Arabidopsis thaliana At3g04470, Ankyrin repeat family protein

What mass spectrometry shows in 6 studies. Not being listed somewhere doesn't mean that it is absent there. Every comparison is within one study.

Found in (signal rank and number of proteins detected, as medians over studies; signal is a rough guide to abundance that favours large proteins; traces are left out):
- whole plant | rank 3400 of 10000 (1 study)
- root | rank 3600 of 7600 (3 studies, 2900 to 4500)

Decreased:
- 96 h white light vs 0 h (etiolated) [whole seedlings of Arabidopsis thaliana Col-0 grown 3 days in the dark]: 5.1× (n=3)

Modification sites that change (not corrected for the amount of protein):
- K196 ubiquitination (K-ε-GG) (AT3G04470): dexamethasone (10 µM, 6 h, VND7 induction) vs mock, in VND7-VP16-GR line [10-day-old Arabidopsis thaliana seedlings]: 2.4× higher (n=4)
- K623 ubiquitination (K-ε-GG) (AT3G04470): dexamethasone (10 µM, 6 h, VND7 induction) vs mock, in VND7-VP16-GR line [10-day-old Arabidopsis thaliana seedlings]: 4× higher (n=4)